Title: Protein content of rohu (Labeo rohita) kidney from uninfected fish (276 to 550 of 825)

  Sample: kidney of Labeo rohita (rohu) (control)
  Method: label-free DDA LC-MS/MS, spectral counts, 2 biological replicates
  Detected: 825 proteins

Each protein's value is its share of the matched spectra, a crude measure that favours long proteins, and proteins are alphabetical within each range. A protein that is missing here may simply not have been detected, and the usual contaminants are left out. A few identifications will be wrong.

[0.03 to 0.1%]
gene	protein_id	name
AK1	A0A498LXQ7	Adenylate kinase isoenzyme 1
AK3	A0A498MXG2	GTP:AMP phosphotransferase AK3, mitochondrial
COX1	H9C4W6	Cytochrome c oxidase subunit 1
COX2	H9C4W7	Cytochrome c oxidase subunit 2
GPX	A0A498NS09	Glutathione peroxidase
hmgb1	A0A2H4IBV3	High mobility group box 1
ND1	H9C4W4	NADH-ubiquinone oxidoreductase chain 1
ROHU_000270	A0A498ME18	Basement membrane-specific heparan sulfate proteoglycan core-like protein
ROHU_000613	A0A498P434	Propionyl-carboxylase beta mitochondrial
ROHU_001865	A0A498LZ35	Epidermal differentiation-specific-like protein
ROHU_002133	A0A498NZP2	Parathion hydrolase-related protein
ROHU_002199	A0A498NZB0	Alpha-1,4 glucan phosphorylase
ROHU_002635	A0A498M105	Disulfide-isomerase isoform X2
ROHU_002893	A0A498LQK2	Membrane-associated progesterone receptor component 1-like protein
ROHU_003735	A0A498NVU3	Nucleoside-diphosphate kinase
ROHU_003787	A0A498NTL2	Elongation factor Tu
ROHU_003888	A0A498NT52	Basigin
ROHU_003918	A0A498NTG3	Receptor-type tyrosine-phosphatase C-like protein
ROHU_003949	A0A498NS72	Fatty-acid amide hydrolase 1
ROHU_004109	A0A498NQN9	Ras GTPase-activating IQGAP1
ROHU_004156	A0A498NQ69	Cathepsin L1-like protein
ROHU_004360	A0A498MNG1	Flavin reductase (NADPH)
ROHU_004517	A0A498NLK2	Collagen alpha-5(IV) chain-like isoform X2
ROHU_004530	A0A498MQJ7	Aspartate aminotransferase
ROHU_004912	A0A498NG94	Ectonucleotide pyrophosphatase phosphodiesterase family member 1
ROHU_005015	A0A498N7K4	Erythrocyte membrane band
ROHU_005263	A0A498N9B6	HEAT repeat-containing protein 1
ROHU_005320	A0A498LHR2	Transgelin
ROHU_005515	A0A498N3N1	Complex III subunit 8
ROHU_005566	A0A498N589	Neutral alpha-glucosidase AB-like isoform X2
ROHU_005694	A0A498N0Q6	Rho GDP-dissociation inhibitor 2-like isoform X2
ROHU_005715	A0A498M5D4	40S ribosomal protein S15a
ROHU_006118	A0A498MVF3	Methylcrotonoyl-carboxylase subunit mitochondrial
ROHU_006171	A0A498MS17	Glycoprotein hormones alpha chain
ROHU_006189	A0A498MUB2	Glucose-6-phosphate isomerase
ROHU_006208	A0A498MU91	Serine protease
ROHU_006383	A0A498MUC6	F-actin-capping protein subunit beta
ROHU_006682	A0A498N0R1	Glycerol-3-phosphate dehydrogenase
ROHU_006831	A0A498MMT5	WD repeat-containing 1
ROHU_007000	A0A498MMJ7	Calreticulin-like protein
ROHU_007070	A0A498MGZ9	ATP synthase subunit e, mitochondrial
ROHU_007604	A0A498MD33	40S ribosomal protein S25
ROHU_007908	A0A498MLX6	HBS1-like protein
ROHU_008057	A0A498LTA9	Serine--pyruvate aminotransferase
ROHU_008113	A0A498MA51	Succinate dehydrogenase [ubiquinone] iron-sulfur subunit, mitochondrial
ROHU_008123	A0A498MA61	Mitochondrial carnitine acylcarnitine carrier
ROHU_008129	A0A498MDP7	Transforming-like protein
ROHU_008270	A0A498M7N0	Adenosylhomocysteinase 2-like isoform X1
ROHU_008325	A0A498LAX2	40S ribosomal S5
ROHU_008388	A0A498M799	60S ribosomal protein L27a
ROHU_008402	A0A498MAV9	4-hydroxy-2-oxoglutarate aldolase, mitochondrial
ROHU_008432	A0A498MAS9	Cathepsin S-like protein
ROHU_008569	A0A498M5Q7	Mitochondrial 2-oxoglutarate malate carrier
ROHU_008800	A0A498MCL2	Histone H2B-like protein
ROHU_008913	A0A498M2L1	Collagen alpha-1(XII) chain-like isoform X1
ROHU_009205	A0A498L384	Carnitine O-palmitoyltransferase
ROHU_009291	A0A498M0B1	Peroxiredoxin-1
ROHU_009341	A0A498M088	Aldehyde dehydrogenase (NAD(+))
ROHU_009583	A0A498M7K2	Lysosome membrane 2-like protein
ROHU_009895	A0A498LMX1	Ras-related Rab-7a-like protein
ROHU_010207	A0A498LVN3	Aflatoxin B1 aldehyde reductase member 4-like protein
ROHU_010417	A0A498LUF6	Methylglutaconyl-mitochondrial
ROHU_010679	A0A498LPJ1	Chromosomal D1-like protein
ROHU_010896	A0A498LRW8	Spectrin beta erythrocytic-like protein
ROHU_011018	A0A498LNY9	Suppressor of tumorigenicity 14-like protein
ROHU_011173	A0A498LLX9	Myoglobin
ROHU_011174	A0A498LMH4	Ras-related Rab-1A
ROHU_011226	A0A498LQU1	N-acyl-aromatic-L-amino acid amidohydrolase (Carboxylate-forming) B-like protein
ROHU_011475	A0A498LPC8	Non-selective voltage-gated ion channel VDAC2
ROHU_011497	A0A498LKL7	Complex I-ASHI
ROHU_011732	A0A498LEI0	6-phosphofructo-2-kinase
ROHU_011879	A0A498LH59	Pre-mRNA-processing-splicing factor 8
ROHU_011900	A0A498LHL4	Synaptosomal-associated protein
ROHU_011969	A0A498LKM6	[Heparan sulfate]-glucosamine N-sulfotransferase
ROHU_011990	A0A498LPJ7	Argininosuccinate lyase
ROHU_012134	A0A498LH60	CCT-theta
ROHU_012142	A0A498LFD2	FRAS1-related extracellular matrix 2-like protein
ROHU_012499	A0A498LCR1	Glutathione hydrolase
ROHU_012594	A0A498LBI2	Biotinidase
ROHU_012746	A0A498LAD8	Polyadenylate-binding 1
ROHU_012998	A0A498LF46	Stabilin-1-like protein
ROHU_013094	A0A498L761	Lipocalin-like protein
ROHU_013100	A0A498LFD6	Protein disulfide-isomerase
ROHU_013234	A0A498LBB4	Actin-related protein 2/3 complex subunit 4
ROHU_013313	A0A498LE70	Type I cytoskeletal 50 kDa-like protein
ROHU_013463	A0A498LAG7	Myosin-2 heavy chain-like protein
ROHU_013518	A0A498L5J4	Actin-related 2 3 complex subunit 1A
ROHU_013702	A0A498L3R2	Propanoyl-CoA:carbon dioxide ligase subunit alpha
ROHU_014466	A0A498NUS4	Transforming growth factor-beta-induced protein ig-h3
ROHU_014470	A0A498NTK4	DNA-directed RNA polymerase II subunit RPB7
ROHU_014471	A0A498NSX2	Neuroblast differentiation-associated AHNAK isoform X1
ROHU_014760	A0A498NRU2	H(+)-transporting two-sector ATPase
ROHU_014811	A0A498MN50	CCT-beta
ROHU_014870	A0A498NR45	N-acetylneuraminate lyase
ROHU_015016	A0A498NQV2	Myosin regulatory light polypeptide 9
ROHU_015240	A0A498N5E2	Chloride intracellular channel protein
ROHU_015251	A0A498NP55	Bifunctional epoxide hydrolase 2
ROHU_015268	A0A498NQ53	D-aspartate oxidase
ROHU_015529	A0A498NP09	Elongation factor 1-beta
ROHU_015748	A0A498L707	60S ribosomal protein L27
ROHU_015752	A0A498L2D3	Branched-chain-amino-acid aminotransferase
ROHU_015822	A0A498NMS8	Myosin-11 isoform X2
ROHU_015844	A0A498NM74	Carboxypeptidase
ROHU_016329	A0A498NK49	Collagen alpha-1(XII) chain-like protein
ROHU_016349	A0A498NK69	Ras-related Rab-10
ROHU_016465	A0A498NJQ3	Annexin
ROHU_016691	A0A498NJ12	60S ribosomal protein L13
ROHU_016796	A0A498NIR7	40S ribosomal protein S9
ROHU_016798	A0A498NIK2	Cell division control protein 42 homolog
ROHU_016803	A0A498NIQ5	Mucin-2-like isoform X2
ROHU_016827	A0A498NIH7	T-complex protein 1 subunit gamma
ROHU_017313	A0A498NH70	MICOS complex subunit MIC13
ROHU_017340	A0A498NGH7	UDP-glucose:glyco glucosyltransferase 1-like isoform X2
ROHU_017410	A0A498NGC9	Glucose-6-phosphate 1-dehydrogenase
ROHU_017455	A0A498NG29	Ubiquitin-conjugating enzyme E2 L3
ROHU_017463	A0A498LND4	Histone H2A
ROHU_017638	A0A498MVT9	Phosphoserine aminotransferase
ROHU_017680	A0A498NBG7	Bone morphogenetic 7-like isoform X1
ROHU_017885	A0A498N6U0	Complex I-B17
ROHU_018085	A0A498NA67	Tubulin alpha chain
ROHU_018527	A0A498L407	Copine-5-like isoform X2
ROHU_018643	A0A498NAY0	Mitochondrial pyruvate carrier
ROHU_018658	A0A498N3G7	60S ribosomal protein L8
ROHU_018748	A0A498N3Q3	Methyltransferase
ROHU_018865	A0A498ND70	60S ribosomal L26
ROHU_018954	A0A498NEU1	GST class-pi
ROHU_019119	A0A498L8T4	15-hydroxyprostaglandin dehydrogenase
ROHU_019218	A0A498NEL9	Peroxisomal multifunctional enzyme type 2
ROHU_019266	A0A498N2L1	RNA helicase
ROHU_019596	A0A498N5K9	UDP-glucuronosyltransferase 1-5-like protein
ROHU_019618	A0A498N7B9	Kelch 9 isoform X2
ROHU_019790	A0A498N4R3	Phenazine biosynthesis-like domain-containing
ROHU_019826	A0A498NDY9	Erlin-1
ROHU_019903	A0A498N0B1	Calcium uniporter protein
ROHU_020110	A0A498MZQ6	Putative aminopeptidase NPEPL1
ROHU_020114	A0A498LLW9	Tubulin beta chain
ROHU_020117	A0A498LN53	Cytochrome heme mitochondrial-like protein
ROHU_020146	A0A498MDK5	Proteasome subunit alpha type
ROHU_020399	A0A498N8N2	60S ribosomal protein L17
ROHU_020500	A0A498NCZ9	Neural cell adhesion molecule 1-like isoform X7
ROHU_020548	A0A498NCD5	Peroxiredoxin-5
ROHU_020552	A0A498MYH6	Barrier-to-autointegration factor
ROHU_020582	A0A498N5G5	Complex I-B15
ROHU_020718	A0A498MW04	Tubulointerstitial nephritis antigen-like protein
ROHU_020728	A0A498MW15	Digestive cysteine ase 2-like protein
ROHU_020734	A0A498NAQ7	Programmed cell death 6-interacting-like isoform X2
ROHU_020749	A0A498MZL6	Palmitoyl-protein hydrolase 1
ROHU_020753	A0A498N3H4	60S ribosomal protein L11
ROHU_020758	A0A498MW48	Cytochrome b-c1 complex subunit 7
ROHU_020834	A0A498NAX8	Cytosolic non-specific dipeptidase-like protein
ROHU_020840	A0A498N0R0	Guanine nucleotide-binding protein subunit gamma
ROHU_020870	A0A498N0U4	Phosphatidylinositol 4-kinase alpha-like isoform X2
ROHU_020871	A0A498N3J9	Voltage-dependent anion-selective channel protein 3
ROHU_020876	A0A498NBW8	protein-tyrosine-phosphatase
ROHU_020909	A0A498N022	Proteasome activator complex subunit 1
ROHU_021017	A0A498LDC1	Complex I-15 kDa
ROHU_021115	A0A498N072	Electron transfer flavoprotein subunit alpha
ROHU_021359	A0A498N0M4	Leukotriene A-4 hydrolase
ROHU_021418	A0A498LDW3	Long-chain-fatty-acid--CoA ligase
ROHU_021450	A0A498N971	Glyoxylate reductase hydroxypyruvate reductase-like protein
ROHU_021475	A0A498MXQ4	60S ribosomal protein L9
ROHU_021682	A0A498MZ23	Epidermal growth factor receptor substrate 15-like 1
ROHU_021706	A0A498N921	Cathepsin Z-like protein
ROHU_021711	A0A498N051	NADH dehydrogenase [ubiquinone] flavoprotein 2, mitochondrial
ROHU_021901	A0A498MWC6	Zinc-binding A33-like protein
ROHU_022037	A0A498MZ10	Cytochrome b-c1 complex subunit Rieske, mitochondrial
ROHU_022128	A0A498MW09	Ferrochelatase, mitochondrial
ROHU_022190	A0A498M5X0	Gamma-glutamyltransferase 5-like protein
ROHU_022503	A0A498N4P6	Reticulon
ROHU_022555	A0A498N4S4	Long-chain specific acyl-CoA dehydrogenase, mitochondrial
ROHU_022620	A0A498MVY7	Myosin regulatory light chain smooth muscle minor isoform-like protein
ROHU_022628	A0A498MTB1	Citrate hydro-lyase
ROHU_022966	A0A498MSQ5	Mimecan
ROHU_022968	A0A498L8B5	60S ribosomal l10
ROHU_023212	A0A498MSQ9	Complex I subunit B13
ROHU_023234	A0A498MX37	Cold-inducible RNA-binding-like protein
ROHU_023235	A0A498N1W8	Complex I-B16.6
ROHU_023479	A0A498MSP0	Prolargin-like protein
ROHU_023509	A0A498MPV8	Ubiquitin-like modifier-activating enzyme 1
ROHU_023556	A0A498MPS1	Succinyl-ligase
ROHU_023657	A0A498L675	Histone H1-like protein
ROHU_023810	A0A498MUN0	Putative D-lactate mitochondrial
ROHU_023976	A0A498MJY6	60S ribosomal protein L35
ROHU_024174	A0A498MY66	RNA helicase
ROHU_024283	A0A498MNZ5	Alpha-1-microglobulin
ROHU_024324	A0A498MJJ2	Small monomeric GTPase
ROHU_024435	A0A498MIB3	Acidic leucine-rich nuclear phosphoprotein 32 family member
ROHU_024689	A0A498MHQ4	Peptidyl-prolyl cis-trans isomerase
ROHU_024723	A0A498MMP9	40S ribosomal X isoform-like protein
ROHU_024770	A0A498MHB7	Cathepsin B
ROHU_024773	A0A498MHT5	GC-rich sequence DNA-binding factor 2-like protein
ROHU_024793	A0A498MHV3	Butyryl-CoA dehydrogenase
ROHU_024938	A0A498MGL5	ATP synthase F1 subunit delta
ROHU_024961	A0A498MH16	small monomeric GTPase
ROHU_025030	A0A498LE46	Tropomyosin alpha-1 chain isoform X2
ROHU_025076	A0A498MNV1	Fucolectin tachylectin-4 pentraxin-1 domain-containing protein
ROHU_025185	A0A498MTB8	Fatty acyl-hydrolase medium chain-like isoform X4
ROHU_025285	A0A498MJL1	Heme oxygenase
ROHU_025344	A0A498MKM0	Catenin delta-1-like isoform X1
ROHU_025440	A0A498MFT1	Amine oxidase
ROHU_025896	A0A498MHB9	Complex I-B14
ROHU_026173	A0A498MI42	Complex I-B18
ROHU_026262	A0A498MHP3	Histone H1
ROHU_026284	A0A498MBE9	Kelch-like protein 12
ROHU_026422	A0A498MB05	93 kDa nucleoporin
ROHU_026652	A0A498MKL8	TNase-like domain-containing protein
ROHU_027034	A0A498MDH6	Vacuolar sorting-associated 35
ROHU_027035	A0A498MJ55	alanine transaminase
ROHU_027140	A0A498MD37	40S ribosomal protein S18
ROHU_027244	A0A498LKV8	Superoxide dismutase
ROHU_027247	A0A498LDE8	Protein disulfide-isomerase A6
ROHU_027309	A0A498MBM2	Calcium-binding mitochondrial carrier S-1
ROHU_027529	A0A498M9B3	Solute carrier family 12 member 1
ROHU_027584	A0A498M7G9	creatine kinase
ROHU_028548	A0A498M1Q7	Coagulation factor XIII A chain-like protein
ROHU_028797	A0A498M9V8	Sodium potassium-transporting ATPase subunit alpha-1-like protein
ROHU_028929	A0A498M2X6	Complement C3-like protein
ROHU_028995	A0A498M340	Guanine nucleotide-binding G(I) G(S) G(T) subunit beta-1
ROHU_029126	A0A498LX83	Collagen alpha-2(IV) chain-like protein
ROHU_029279	A0A498M030	MABP domain-containing protein
ROHU_029285	A0A498LZM8	Ether-a-go-go-related gene potassium channel 1
ROHU_029291	A0A498LWD3	Tetratricopeptide repeat 25
ROHU_029365	A0A498LZX5	Glutaredoxin-1
ROHU_029453	A0A498LZ52	Peptidylprolyl isomerase
ROHU_029519	A0A498LWI4	Macrophage migration inhibitory factor
ROHU_029522	A0A498LYC7	Sidoreflexin
ROHU_029715	A0A498LVA3	Retinol-binding 4-A-like protein
ROHU_029808	A0A498LU22	Cytochrome b5
ROHU_030084	A0A498LSC6	Epididymal secretory protein E1
ROHU_030646	A0A498LTY5	Glycine N-acyltransferase-like protein
ROHU_030675	A0A498LYX9	non-specific serine/threonine protein kinase
ROHU_030687	A0A498LPH1	60S ribosomal protein L7a
ROHU_030709	A0A498LQA2	Disabled-like protein
ROHU_030830	A0A498LRA6	40S ribosomal protein S19
ROHU_031059	A0A498LS94	Carboxylesterase notum2-like protein
ROHU_031115	A0A498LQL0	Mitochondrial
ROHU_031624	A0A498LLK5	Septin-2 isoform X2
ROHU_031673	A0A498LL52	Ras-related Rab-2A
ROHU_031800	A0A498LJK1	glutathione transferase
ROHU_032314	A0A498LL15	Lysosome-associated membrane glyco 2-like isoform X1
ROHU_032955	A0A498LD98	Epoxide hydrolase 1
ROHU_033085	A0A498LCV7	Glutamine gamma-glutamyltransferase
ROHU_033094	A0A498LCP6	Guanine nucleotide-binding subunit alpha-11 isoform X1
ROHU_033276	A0A498LBV5	Macrophage mannose receptor 1-like protein
ROHU_033385	A0A498LAU9	Bridging integrator 2-like protein
ROHU_033511	A0A498LAB9	Peptidyl-prolyl cis-trans isomerase
ROHU_033636	A0A498LCD0	L-2-hydroxyglutarate mitochondrial
ROHU_033953	A0A498L8H6	Histone H1
ROHU_034196	A0A498LF52	Clathrin heavy chain
ROHU_034608	A0A498L3N5	Histone H1
ROHU_034659	A0A498L6L1	40S ribosomal protein S12
ROHU_034747	A0A498LC60	2-oxoisovalerate dehydrogenase subunit alpha
ROHU_034927	A0A498L9M7	Coronin
ROHU_034956	A0A498L2T7	small monomeric GTPase
ROHU_035151	A0A498LDL8	40S ribosomal protein S7
ROHU_035232	A0A498MQZ9	40S ribosomal protein S24
ROHU_035422	A0A498LHW4	Betaine--homocysteine S-methyltransferase 1
ROHU_035505	A0A498LFL9	Inter-alpha-trypsin inhibitor heavy chain H3
ROHU_035554	A0A498LCC7	Catenin beta-1 isoform X2
ROHU_035569	A0A498LGJ2	non-specific serine/threonine protein kinase
ROHU_035706	A0A498LD80	von Willebrand factor A domain-containing 7-like protein
ROHU_035955	A0A498NTH7	Heat shock HSP 90-alpha
ROHU_036037	A0A498LPI1	Coatomer subunit alpha
ROHU_036079	A0A498NLQ0	Cathepsin D-like protein
ROHU_036145	A0A498NJ99	Complex I-20kD
ROHU_036535	A0A498N9I9	Zinc finger MIZ domain-containing 2 isoform X1
ROHU_036641	A0A498N052	Tubulin alpha chain
ROHU_036856	A0A498MTZ4	ATPase family AAA domain-containing 2-like isoform X2
ROHU_036905	A0A498MJ18	Cullin-associated NEDD8-dissociated 1
ROHU_036982	A0A498M9V6	Coatomer subunit gamma
ROHU_037084	A0A498M5E1	Plectin isoform X1
ROHU_037110	A0A498M831	Proteasome subunit alpha type
ROHU_037346	A0A498LQD0	Septin-7 isoform X1
ROHU_037379	A0A498LTS6	60S ribosomal protein L38
tpt1	Q98SJ7	Translationally-controlled tumor protein homolog